# UNC93B1 – Protein unc-93 homolog B1 in Homo sapiens [Q9H1C4]

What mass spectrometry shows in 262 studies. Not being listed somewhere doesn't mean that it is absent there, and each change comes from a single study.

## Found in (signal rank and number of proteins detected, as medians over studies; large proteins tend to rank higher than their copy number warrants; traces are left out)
- intermediate monocytes | no. 1300 of 4100 (1 study)
- iPSC-derived macrophages | no. 2000 of 7200 (2 studies, 1500 to 2400)
- KM12 cells | no. 2100 of 6700 (1 study)
- olfactory mucosa | no. 1500 of 3300 (1 study)
- monocyte-derived macrophages | no. 2000 of 5700 (6 studies, 1200 to 2700)
- A549 cells (Homo sapiens with Simian adenovirus Y25 with Severe acute respiratory syndrome coronavirus 2) | no. 2100 of 6400 (1 study)
- monocytes | no. 1500 of 2800 (1 study)
- NCI-H660 cells | no. 2700 of 9500 (1 study)
- HPAC cells | no. 2200 of 6100 (1 study)
- small airway | no. 1500 of 2600 (1 study)
- NCI-H1975 cells | no. 2600 of 7900 (1 study)
- A549 cells (Homo sapiens with Severe acute respiratory syndrome coronavirus 2) | no. 1800 of 3600 (1 study)
- monocytes (Homo sapiens with Zika virus) | no. 1600 of 2800 (1 study)
- RPMI-8226 cells | no. 2300 of 6200 (2 studies, 1800 to 2900)
- temporal artery | no. 2000 of 4200 (1 study)
- NUGC-4 cells | no. 1500 of 2300 (1 study)
- A549 cells | no. 2500 of 6500 (15 studies, middle half 2000 to 3600)
- macrophages | no. 1900 of 3600 (2 studies, 1700 to 2100)
- MM.1S cells | no. 2600 of 6800 (3 studies, 1100 to 5400)
- cultured cancer cells | no. 2900 of 8300 (1 study)
- MV4-11 cells | no. 2500 of 6300 (6 studies, 1700 to 6500)
- monocyte-derived mature dendritic cells (Homo sapiens with Human alphaherpesvirus 2) | no. 2000 of 3900 (1 study)
- jejunal enteroids | no. 2600 of 6700 (1 study)
- THP-1 cells (Homo sapiens with Mycobacterium marinum) | no. 1800 of 3100 (1 study)
- OCI-AML3 cells | no. 2100 of 4300 (3 studies, 1900 to 3400)
- lung tumor | no. 2700 of 6800 (2 studies, 2200 to 3200)
- SK-N-BE(2)-C cells | no. 2300 of 4700 (1 study)
- keratinocytes | no. 2300 of 4300 (1 study)
- A431 cells | no. 3100 of 7900 (1 study)
- U2OS cells | no. 2900 of 6600 (3 studies, 1800 to 6800)
- A549 cells (Homo sapiens with Influenza A virus) | no. 3300 of 8800 (2 studies, 1900 to 4800)
- monocyte-derived mature dendritic cells | no. 2200 of 3900 (1 study)
- mature monocyte-derived dendritic cells (Homo sapiens with human herpesvirus 2) | no. 2200 of 3800 (1 study)
- lymphoblastoid cells | no. 1900 of 2700 (1 study)
- patient-derived tumoroids | no. 3000 of 6600 (1 study)
- iPSC-derived microglia | no. 3000 of 6700 (2 studies, 2600 to 3300)
- honeycomb cyst airway | no. 2200 of 3500 (1 study)
- dermal fibroblasts | no. 2900 of 6100 (2 studies, 2800 to 3100)
- adrenal gland | no. 2600 of 4900 (2 studies, 1800 to 3500)
- peripheral blood mononuclear cells | no. 3100 of 6600 (1 study)
- AsPC-1 cells | no. 2800 of 5300 (2 studies)
- A549 cells (Homo sapiens with Human adenovirus C serotype 5) | no. 2900 of 5600 (1 study)
- SK-BR-3 cells | no. 2900 of 5600 (1 study)
- bronchial epithelial cells | no. 2300 of 3700 (1 study)
- OCI-Ly1 cells | no. 3400 of 7900 (1 study)
- kidney | no. 3100 of 6400 (1 study)
- jejunal enterocytes | no. 3100 of 6200 (1 study)
- LNCaP cells | no. 3500 of 7800 (2 studies, 3300 to 3600)
- SK-MEL-239 cells | no. 2700 of 4700 (1 study)
- blood neutrophils | no. 2500 of 4100 (5 studies, 1300 to 3000)
- monocyte-derived mature dendritic cells (Homo sapiens with Human alphaherpesvirus 1) | no. 2500 of 3900 (1 study)
- HMy2.C1R cells | no. 3500 of 7700 (1 study)
- PLB-985 cells | no. 3100 of 5900 (1 study)
- AML blasts | no. 2900 of 5000 (1 study)
- SKM-1 cells | no. 3100 of 6000 (1 study)
- NCI-H292 cells | no. 3100 of 6000 (1 study)
- THP-1 cells | no. 3200 of 6000 (9 studies, middle half 2400 to 3800)
- HL-60 cells | no. 3100 of 5700 (1 study)
- intestinal epithelial cell monolayers | no. 3000 of 5500 (1 study)
- occipital artery | no. 2700 of 4200 (1 study)
- DLD-1 cells | no. 4000 of 9300 (2 studies, 3000 to 5000)
- tonsil | no. 2900 of 5000 (1 study)
- microglia | no. 3500 of 7200 (1 study)
- metastatic pancreatic ductal adenocarcinoma tumor | no. 3500 of 7000 (1 study)
- acute myeloid leukemia cells | no. 2800 of 4300 (1 study)
- PEO1 cells | no. 3300 of 6300 (1 study)
- peripheral blood leukemia cells | no. 3200 of 5600 (3 studies, 2700 to 3200)
- THP-1 macrophages | no. 3000 of 4900 (5 studies, 1900 to 3400)
- colorectal cancer organoids | no. 3400 of 6300 (2 studies, 2700 to 4000)
- jejunal mucosa | no. 3400 of 6400 (1 study)
- PC-3 cells | no. 3600 of 7200 (4 studies, 2900 to 5200)
- KM12C cells | no. 3600 of 6800 (1 study)
- A549 cells (Homo sapiens with Influenza B virus) | no. 3200 of 5300 (1 study)
- A549-ACE2 cells | no. 3400 of 6000 (2 studies, 3300 to 3500)
- peripheral blood AML blasts | no. 3200 of 5500 (1 study)
- HT-29 cells | no. 3800 of 7500 (3 studies, 690 to 4400)
- OCI-AML5 cells | no. 3400 of 5900 (1 study)
- articular chondrocytes | no. 3800 of 7200 (1 study)
- BT40 cells | no. 3000 of 4600 (1 study)
- OE33 cells | no. 3000 of 4600 (2 studies, 2500 to 3600)
- IMR-90 cells | no. 3900 of 7500 (1 study)
- EGI-1 cells | no. 3400 of 5800 (1 study)
- skin | no. 3100 of 4800 (1 study)
- A549-ACE2 cells (Homo sapiens with Severe acute respiratory syndrome coronavirus 2) | no. 3500 of 6000 (2 studies, 3400 to 3700)
- LPS141 cells | no. 4100 of 8200 (1 study)
- OCI-AML2 cells | no. 3600 of 6100 (1 study)
- anterior lens capsule | no. 3400 of 5500 (1 study)
- enteroids | no. 3700 of 6300 (1 study)
- SK-MEL-147 cells | no. 4200 of 8000 (1 study)
- hepatocytes | no. 3400 of 5100 (1 study)
- neutrophils | no. 3300 of 5000 (1 study)
- OV231 cells | no. 4000 of 7200 (1 study)
- A549-ACE2 cells (Homo sapiens with Severe acute respiratory syndrome-related coronavirus) | no. 3500 of 5700 (1 study)
- HaCaT cells | no. 4500 of 9000 (2 studies, 4400 to 4600)
- VCaP cells | no. 4000 of 7100 (1 study)
- proximal tubular epithelial cells | no. 3800 of 6400 (1 study)
- HCT116 cells | no. 4200 of 7800 (9 studies, middle half 3800 to 4600)
- ovarian tumor | no. 4200 of 7700 (2 studies, 3900 to 4500)
- Capan-2 cells | no. 3400 of 4900 (1 study)
- MCF10A cells | no. 4000 of 6800 (4 studies, 1500 to 6300)
- OVCAR-3 cells | no. 4500 of 8700 (2 studies, 3000 to 6000)
- SU.86.86 cells | no. 4300 of 7900 (1 study)
- MOLM-13 cells | no. 4200 of 7600 (2 studies, 3500 to 4900)
- liver metastasis | no. 4100 of 7000 (1 study)
- SW1990 cells | no. 4100 of 7000 (1 study)
- AML cells | no. 3800 of 6000 (3 studies, 2400 to 4100)
- U-937 cells | no. 3700 of 5800 (1 study)
- MDA-MB-231 cells | no. 4800 of 9400 (3 studies, 3200 to 5700)
- lung | no. 4500 of 8300 (2 studies, 3600 to 5400)
- LS1034 cells | no. 4400 of 7900 (1 study)
- AMO-1 cells | no. 3600 of 5300 (1 study)
- MIA PaCa-2 cells | no. 4600 of 8600 (1 study)
- SIG-M5 cells | no. 3800 of 5800 (1 study)
- leukemic stem/progenitor cells | no. 4400 of 7800 (1 study)
- PANC-1 cells | no. 4600 of 8400 (1 study)
- Mono-Mac-6 cells | no. 3900 of 6000 (1 study)
- Huh7 cells | no. 4700 of 8600 (4 studies, 3500 to 7200)
- GAMG cells | no. 4300 of 7000 (2 studies, 3600 to 4900)
- pancreatic tumor | no. 4500 of 7600 (1 study)
- ME-1 cells | no. 3900 of 5800 (1 study)
- EOL-1 cells | no. 4000 of 5900 (1 study)
- MCF-7 cells | no. 4500 of 7500 (6 studies, 2800 to 5400)
- SNU-C5 cells (Homo sapiens with Escherichia coli) | no. 5000 of 9100 (1 study)
- iPSC-derived astrocytes | no. 4100 of 6000 (2 studies, 3700 to 4500)
- embryonic stem cells | no. 4500 of 7200 (1 study)
- H441 cells | no. 4600 of 7700 (2 studies, 4400 to 4900)
- hepatic stellate cells | no. 4200 of 6400 (1 study)
- liver sinusoidal endothelial cells | no. 4400 of 6800 (1 study)
- HUVEC | no. 4100 of 6000 (1 study)
- umbilical vein endothelial cells | no. 4400 of 6700 (1 study)
- SNU-C5 cells | no. 4800 of 8000 (1 study)
- HEK293 Flp-In cells | no. 4900 of 8400 (1 study)
- SNU-387 cells | no. 4300 of 6300 (2 studies, 3200 to 5400)
- SW480 cells | no. 4900 of 8200 (2 studies, 4600 to 5200)
- Ramos cells | no. 4500 of 6800 (1 study)
- LM2 cells | no. 4700 of 7400 (1 study)
- Calu-3 cells (Homo sapiens with Severe acute respiratory syndrome coronavirus 2) | no. 4800 of 7400 (3 studies, 2600 to 4800)
- prostate cancer organoids | no. 4700 of 7100 (1 study)
- SW1463 cells | no. 5200 of 8600 (1 study)
- LS180 cells | no. 5800 of 11000 (1 study)
- MCF7 and T47D cells | no. 4900 of 7400 (1 study)
- NALM-6 cells | no. 5200 of 8100 (1 study)
- SEM cells | no. 5200 of 8100 (1 study)
- JJN-3 cells | no. 5300 of 8400 (1 study)
- CD4+ T cells | no. 5000 of 7700 (1 study)
- HAP1 cells | no. 5100 of 7800 (4 studies, 3700 to 5700)
- N/TERT-1 keratinocytes | no. 4800 of 6900 (1 study)
- NCI-H929 cells | no. 5400 of 8500 (1 study)
- prostate cancer cells | no. 5300 of 8400 (2 studies, 4400 to 6300)
- BLM cells | no. 5200 of 7700 (1 study)
- HEK293 cells | no. 5100 of 7500 (1 study)
- KBM-7 cells | no. 5200 of 7500 (1 study)
- mobilized peripheral blood CD34+ cells | no. 5400 of 8300 (1 study)
- SK-MEL-2 cells | no. 5400 of 8000 (1 study)
- SW620 cells | no. 5300 of 7900 (1 study)
- Jurkat cells | no. 5500 of 8300 (2 studies, 4900 to 6100)
- HT-1080 cells | no. 5600 of 8500 (2 studies, 5400 to 5900)
- head and neck squamous cell carcinoma tumor | no. 5900 of 9200 (1 study)
- HepG2 cells | no. 5600 of 8200 (1 study)
- colorectal tumor | no. 6200 of 10000 (1 study)
- kidney tubular epithelial cells | no. 6200 of 9200 (1 study)
- PSN1 cells | no. 6200 of 8900 (1 study)
- Merkel cell carcinoma xenograft tumor (Homo sapiens with Mus musculus) | no. 6800 of 11000 (1 study)
- MDA-MB-468 cells | no. 7000 of 11000 (1 study)
- SK-MEL-28 cells | no. 7300 of 11000 (1 study)

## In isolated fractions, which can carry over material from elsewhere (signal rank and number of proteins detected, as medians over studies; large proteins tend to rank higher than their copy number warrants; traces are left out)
- A549 cells, late endosomes (Homo sapiens with Influenza A virus) | no. 1100 of 7200 (1 study)
- SK-BR-3 cells, membranes | no. 640 of 2500 (1 study)
- MM.1S cells, cell surface | no. 700 of 2900 (1 study)
- A549 cells, early endosomes (Homo sapiens with Influenza A virus) | no. 1100 of 7400 (1 study)
- neuroblastoma xenograft, plasma membrane | no. 880 of 4500 (1 study)
- PNT2 cells, membranes | no. 750 of 3000 (1 study)
- SK-N-AS cells, plasma membrane | no. 1300 of 4400 (1 study)
- metastatic melanoma tissue, extracellular vesicles | no. 1600 of 6000 (1 study)

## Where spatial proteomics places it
- endoplasmic reticulum | HEK293 cells, THP-1 cells, A549 cells
- plasma membrane (UniProt gives endoplasmic reticulum and endosome) | U2OS cells
- endoplasmic reticulum, including peroxisome | HCC827 cells, NCI-H322 cells

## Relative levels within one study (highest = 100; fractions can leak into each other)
- kidney cancer cell lines 100, pancreas cancer cell lines 80, upper aerodigestive tract cancer cell lines 66, esophagus cancer cell lines 63, down to bone cancer cell lines 13
- SK-BR-3 cells 100, HCC1187 cells 62, HCC70 cells 56, HCC1937 cells 56, down to BT-549 cells 39
- HCC2157 cells 100, SUM185PE cells 43, HCC1599 cells 42, MDA-MB-468 cells 39, down to BT-549 cells 24
- MV4-11 cells 100, SKM-1 cells 94, HL-60 cells 89, PLB-985 cells 87, down to KG-1 cells 13
- COG-LL-394h cells 100, Kasumi-10 cells 75, MHH-CALL-4 cells 70, MHH-CALL-2 cells 64, down to MOLT-4 cells 7
- SU.86.86 cells 100, KYSE-270 cells 11, TT cells 2
- SK-BR-3 cells membranes 100, PNT2 cells membranes 99, Caco-2 cells membranes 7
- NCI-H1975 cells 100, A431 cells 76, LPS141 cells 43, MCF7 cells 40, down to K562 cells 10
- HPAC cells 100, AsPC-1 cells 76, SW1990 cells 30, Panc 10.05 cells 19, down to MIA PaCa-2 cells 1
- A549 cells 100, GAMG cells 49, U2OS cells 14, RKO cells 13, down to HepG2 cells 2
- fractions of MDA-MB-231 cells: large extracellular vesicles 100, motile vesicles 81, blebbisomes 40, small extracellular vesicles 31

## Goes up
- human A549 lung epithelial cells carrying an ISG15-promoter Renilla reporter (AIR cells); IFN-beta deltaS13 10x vs mock: 1.7x (n=3)
- human stem cell-derived lung alveolar type II epithelial cells; nsp15 H235A EndoU mutant vs wild-type SARS-CoV-2 (72 h): 2.8x (n=3)
- human stem cell-derived lung alveolar type II epithelial cells; nsp15 K290A EndoU mutant vs wild-type SARS-CoV-2 (72 h): 3.1x (n=3)
- human ASC/TERT1 adipose-derived mesenchymal stem cells carrying an empty vector; osteogenic induction for 14 days vs growth medium (day 0), mock control cells: 5.9x (n=3)
- primary B cells isolated from human peripheral blood and cultured; EBV infection (2 days) vs uninfected: 1.8x (n=3)
- purified blood neutrophil granulocytes from humans; chronic granulomatous disease vs healthy: 1.5x (n=5)
- human Calu-3 lung adenocarcinoma cells; ancestral SARS-CoV-2 (3 days) vs UV-inactivated ancestral virus: 1.5x (n=3)
- human Calu-3 lung adenocarcinoma cells; ancestral SARS-CoV-2 (3 days) vs not infected: 1.6x (n=3)
- human Calu-3 lung adenocarcinoma cells; alpha variant SARS-CoV-2 (3 days) vs not infected: 1.6x (n=3)
- human Calu-3 lung adenocarcinoma cells; ancestral SARS-CoV-2 (7 days) vs not infected: 1.4x (n=3)
- human Calu-3 lung adenocarcinoma cells; alpha variant SARS-CoV-2 (7 days) vs not infected: 1.7x (n=3)
- primary human CD4 T cells; 100 U interferon-beta vs vehicle at time point 7: 2.1x (n=4)
- primary human CD4 T cells; 1000 U interferon-beta vs vehicle at time point 7: 1.8x (n=4)
- cultured human cells; STM METTL3 inhibitor vs DMSO: 1.3x (n=4)
- microdissected parenchymal regions of pancreas from pancreatic ductal adenocarcinoma patients; neoplastic parenchyma vs histologically healthy acinar parenchyma: 4.5x (n=9)
- human gingival fibroblasts cultured in vitro; HSV-1 infection 36 h vs 0 h: 1.8x (n=3)
- human gingival fibroblasts cultured in vitro; HSV-1 infection 72 h vs 0 h: 2.1x (n=3)
- patient-derived GNS166 glioma stem cells cultured as adherent neural stem cell cultures; 5 µM FRB44 vs untreated: 1.8x (n=4)
- human HAP1 cells; IFNα2a vs untreated, in USP18 knockout: quantified only in KO + IFN (n=3)
- human HFF-1 foreskin fibroblasts; HCMV infection (72 h) vs mock, in ZAP knockout cells: quantified only in KO HCMV 72h (n=4)
- human induced pluripotent stem cells differentiated into keratinocytes in culture; day 17 of differentiation vs day 0: 1.7x (n=5)
- human Ff-I01 iPSCs differentiated into hepatocyte-like cells in 2D culture; day 4 of differentiation vs day 0 iPSCs: 4.8x (n=2)
- human Ff-I01 iPSCs differentiated into hepatocyte-like cells in 2D culture; day 7 of differentiation vs day 0 iPSCs: 5.2x (n=3)
- human Ff-I01 iPSCs differentiated into hepatocyte-like cells in 2D culture; day 9 of differentiation vs day 0 iPSCs: 3.9x (n=3)
- human Ff-I01 iPSCs differentiated into hepatocyte-like cells in 2D culture; day 11 of differentiation vs day 0 iPSCs: 2.4x (n=3); this study has 3 more such comparisons
- human jejunal enteroids derived from adult stem cells; apical-out suspension culture vs Matrigel culture, both in differentiation medium for 6 days: 2.3x (n=4)
- immortalized human KM155C25 skeletal muscle satellite cells; differentiation day 2 (48 h) vs proliferating myoblasts (day -1): 1.3x (n=3)
- membrane proteins from human lung adenocarcinoma cell lines; CL1-5 cell line vs CL1-0 cell line: 1.8x (n=3)
- human MCF7 breast cancer cells; STARD7 shRNA knockdown vs control shRNA: 4.3x (n=3)
- human MCF7 breast cancer cells; tamoxifen-resistant (TAMR) cells with 4-hydroxytamoxifen vs parental cells in normal medium: 1.9x (n=3)
- human PaTu-8902 pancreatic cancer cells; 500 nM brequinar (7 days) vs DMSO: 1.5x (n=3)
- human SH-SY5Y neuroblastoma cells; differentiation for 10 days vs undifferentiated, wild type: 2.2x (n=3)
- PMA-differentiated human THP-1 macrophages; M1-like polarization (IFN-gamma + LPS) vs M0 macrophages: 1.6x (n=3)
- human TOV-112D ovarian cancer cells treated with transfection reagent; tRNALeu(TAA) transfection vs no tRNA, both with 100 nM camptothecin: 2.3x (n=3)

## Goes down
- human 22Rv1 prostate cancer cells vs human RWPE-1 benign prostate epithelial cells; 22Rv1 prostate cancer cells vs benign RWPE-1 cells, both in MEM: 2.9x (n=3)
- human A375 melanoma cells; CR-1-31-B (10 nM, 36 h) vs DMSO: 1.9x (n=4)
- BRAF-inhibitor-resistant human A375R melanoma cells selected with PLX4032; CR-1-31-B (10 nM, 36 h) vs DMSO: 1.7x (n=4)
- embryoid bodies differentiated from human H9 embryonic stem cells vs human H9 embryonic stem cells; embryoid body differentiation vs undifferentiated stem cells: 2.2x (n=3)
- embryoid bodies differentiated from human HS980 embryonic stem cells vs human HS980 embryonic stem cells; embryoid body differentiation vs undifferentiated stem cells: 1.7x (n=3)
- human HCT116 colorectal cancer cells; BRG1 knockout after 8 months vs early time point: 1.4x (n=2)
- human HCT116 cells with auxin-inducible degron-tagged UPF1; auxin-induced UPF1 depletion (24 h) vs DMSO: 1.7x (n=4)
- mitochondria isolated from human HEK293 cells; YME1L siRNA vs control siRNA, in wild type: 1.8x (n=3)
- human HEK293 wild-type cells; hypoxia (1% O2, 1 week) vs normoxia (21% O2): 1.8x (n=3)
- human HEK293T cells; chronic heat stress 39 °C for 1 day vs 37 °C, wild type: 1.6x (n=3)
- human HEK293T cells; chronic heat stress 39 °C for 1 day vs 37 °C, Hsp90α knockout: 2.1x (n=3)
- human HEK293T cells; FOXRED1 knockout vs wild type: 2.5x (n=3)
- human HEK293T cells; NDUFS2 knockout vs wild type: 1.7x (n=3)
- human HMC3 microglial cells; narciclasine (24 h) vs DMSO: 2.1x (n=3)
- human HMC3 microglial cells; Torin2 (24 h) vs DMSO: 3.4x (n=3)
- human HT-29 colorectal adenocarcinoma cells; 25 µM mitragynine (24 h) vs DMSO vehicle: 2.8x (n=5)
- human HT-29 colorectal adenocarcinoma cells; 50 µM mitragynine (24 h) vs DMSO vehicle: 2.6x (n=5)
- proliferative early-passage human IMR90 lung fibroblasts; serum starvation (0.01% FBS, 1 day) vs complete medium: 1.8x (n=3)
- induced hepatocytes differentiated from human iPSCs in culture vs human induced pluripotent stem cells; induced hepatocytes vs iPSCs, both control: 3.6x (n=5)
- human induced pluripotent stem cells 201B7 vs human dermal fibroblasts HDF1388 in culture; iPSC 201B7 vs parental dermal fibroblasts: 1.8x (n=3)
- human iPSC-derived endothelial cells vs human induced pluripotent stem cells; iPSC-derived endothelial cells (day 21) vs undifferentiated iPSCs: 2.6x (n=3)
- human KOLF2.1J iPSCs differentiated into neurons in culture; day 3 of neuronal differentiation vs undifferentiated iPSCs: 9.5x (n=5)
- human KOLF2.1J iPSCs differentiated into neurons in culture; day 7 of neuronal differentiation vs undifferentiated iPSCs: quantified only in day 0 (n=5)
- human KOLF2.1J iPSCs differentiated into neurons in culture; day 10 of neuronal differentiation vs undifferentiated iPSCs: quantified only in day 0 (n=5)
- human KOLF2.1J iPSCs differentiated into neurons in culture; day 14 of neuronal differentiation vs undifferentiated iPSCs: quantified only in day 0 (n=5); this study has 2 more such comparisons
- human JMSU1 bladder cancer cells; erdafitinib-resistant vs parental: 1.8x (n=3)
- human K562 leukemia cells; CDS2 knockout vs control sgRNA: 8x (n=4)
- human KGN granulosa tumor cells; PUM2 siRNA vs non-targeting siRNA: 2.3x (n=3)
- human LNCaP prostate cancer cells vs human RWPE-1 benign prostate epithelial cells; LNCaP prostate cancer cells vs benign RWPE-1 cells, both in MEM: 3.8x (n=3)
- early-stage non-small cell lung cancer tumours; squamous cell carcinoma vs adenocarcinoma: 1.3x (n=32)
- early-stage non-small cell lung cancer tumours; large cell neuroendocrine carcinoma vs adenocarcinoma: 1.5x (n=10)
- human MCF10A cells; TGF-β1 (10 days) vs untreated: 3.3x (n=2)
- human MCF7 breast cancer cells; long-term estrogen deprivation vs parental regular medium: 1.9x (n=3)
- human MM.1S multiple myeloma cells; pomalidomide (24 h) vs DMSO: 1.5x (n=2)
- human MM.1S multiple myeloma cells; YKL-06-102 (24 h) vs DMSO: 1.3x (n=2)
- human MOLM-14 acute myeloid leukemia cells; 100 nM crenolanib vs DMSO control: 1.9x (n=3)
- primary human monocyte-derived macrophages differentiated in vitro from blood CD14+ monocytes; M2c (M-CSF, then IL-10) vs M1 (GM-CSF, then LPS and IFN-γ): 3x (n=4)
- human OCI-Ly18 diffuse large B cell lymphoma cells; EZH2 inhibitor vs DMSO: 1.8x (n=4)
- human pancreatic ductal adenocarcinoma cells; JWJ-01-306 (3 days) vs DMSO: 1.6x (n=3)
- human pancreatic ductal adenocarcinoma cells; JWJ-01-306 (5 days) vs DMSO: 2.1x (n=3)
- human RWPE-1 benign prostate epithelial cells; KSFM vs MEM culture medium in RWPE-1 cells: 2.1x (n=3)
- human SKBR3 cells; 10-fold excess cysteine vs complete medium (24 h): 4.1x (n=3)
- human SK-MEL-2 melanoma cells; CDS2 knockout vs control sgRNA: 1.6x (n=4)
- human VCaP prostate cancer cells after 2 days in hormone-deprived medium; 1 nM R1881 for 28 h vs DMSO: 1.8x (n=3)

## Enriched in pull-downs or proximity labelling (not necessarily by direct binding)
- anti-HA pull-downs from human A549 cells expressing HA-tagged viral proteins; HA-SARS-CoV-2 NSP6 pull-down vs control pull-down: quantified only in SARS2 NSP6 (n=4)
- anti-HA pull-downs of ER-enriched post-mitochondrial fractions from human A549 cells; calnexin-HA pull-down vs untagged-cell pull-down, mock-infected: quantified only in CNX-HA mock (n=6)
- neutravidin pull-downs of clicked probe-labeled proteins from human epithelial cancer cells; x-alk-IAA probe with UV vs DMSO vehicle: quantified only in x-alk-IAA UV (n=4)
- neutravidin pull-downs of clicked probe-labeled proteins from human epithelial cancer cells; x-alk-IAA probe with UV vs without UV: 3.9x (n=4)
- Strep-Tactin pull-downs from human HEK293 Jump-In cells expressing Strep-HA tagged bait; SLC6A8 wild-type pull-down vs GFP alone: quantified only in SLC6A8 WT (n=2)
- anti-FLAG pull-downs from human Huh7 cells expressing FLAG-tagged dengue virus envelope protein; wild-type envelope pull-down vs control pull-down: quantified only in Huh7 WT E (n=3)
- anti-FLAG pull-downs from human Huh7 cells expressing FLAG-tagged dengue virus envelope protein; E273T envelope pull-down vs control pull-down: quantified only in Huh7 E273T (n=3)
- streptavidin-enriched proteins from human SJSA-1 cells photo-crosslinked with clickable probes; probe 2 vs Navtemadlin alone without probe: quantified only in Probe 2 (n=4)
- biotin-azide Neutravidin pull-downs of photo-crosslinked probe-labelled proteins from human SJSA-1 cells; OB-b3 probe (1 µM) vs null probe (20 µM): quantified only in OB-b3 probe (n=4)
- streptavidin-type (NeutrAvidin) enrichment of probe-labelled proteins from human SJSA-1 cells; OB-b3 probe vs parent compound OB-b alone: quantified only in probe (n=4)

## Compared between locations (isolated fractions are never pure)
- Homo sapiens CD4+ T cells; membrane/organelle fraction vs cytosol, resting cells: 17x higher (n=3)
- extracellular vesicles from human MDA-MB-231 breast cancer cells; MoVes vs small EVs: 2.7x higher (n=3)

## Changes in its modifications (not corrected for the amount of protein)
- S547 phosphorylation (Q9H1C4): human SW-480 colorectal adenocarcinoma cells; LB-100 (4 µM, 12 h) vs untreated: 1.7x lower (n=4)
- S547 phosphorylation (Q9H1C4): human SW837 colorectal cancer cells; MRTX1257 (24 h) vs DMSO: 1.9x higher (n=4)
- S547 phosphorylation (Q9H1C4): human SW837 colorectal cancer cells; MRTX1257 (72 h) vs DMSO: 2.2x higher (n=4)
- S547 and/or S550 phosphorylation (Q9H1C4): human foreskin fibroblast HFF-1 cells; monkeypox virus infection (24 h) vs mock: quantified only in mock 24 h (n=5)
- S547 and/or S550 phosphorylation (Q9H1C4): human retinal pigment epithelial cells; USP7 inhibitor (4 h) vs untreated: 1.4x lower (n=2)
- S547 and/or S550 phosphorylation (Q9H1C4): human retinal pigment epithelial cells; okadaic acid vs untreated: 1.6x lower (n=3)
- S547 and/or S550 phosphorylation (Q9H1C4): human U251 glioblastoma cells; 10 µM ALGERNON (72 h) vs untreated: 1.6x lower (n=4)
- S550 phosphorylation (Q9H1C4): human SW-480 colorectal adenocarcinoma cells; LB-100 (4 µM, 12 h) vs untreated: 2.1x lower (n=4)
- S550 phosphorylation (Q9H1C4): human SW837 colorectal cancer cells; MRTX1257 (72 h) vs DMSO: 2.8x higher (n=4)